Title: Saccharomyces cerevisiae SPC72 (Gamma tubulin complex adapter SPC72)

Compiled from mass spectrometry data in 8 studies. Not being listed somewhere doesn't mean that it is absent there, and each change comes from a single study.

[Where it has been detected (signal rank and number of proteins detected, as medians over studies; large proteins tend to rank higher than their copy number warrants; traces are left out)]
  cultured cells [rank 2100 of 3500 (6 studies, 1400 to 2800)]

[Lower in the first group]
  nitrogen limitation (C/N 30) vs carbon limitation — Saccharomyces cerevisiae chemostat cultures at dilution rate 0.2 per hour — 1.4× (n=2)

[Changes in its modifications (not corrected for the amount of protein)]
  T456 phosphorylation (P39723): rapamycin for 1 h vs untreated, in npr1 deletion cells — Saccharomyces cerevisiae cells grown in synthetic dextrose complete medium — 1.5× higher (n=3)
  T456 phosphorylation (P39723): nitrogen starvation vs exponential growth, wild type — Saccharomyces cerevisiae wild-type cells grown in synthetic dextrose complete medium — 1.6× lower (n=6)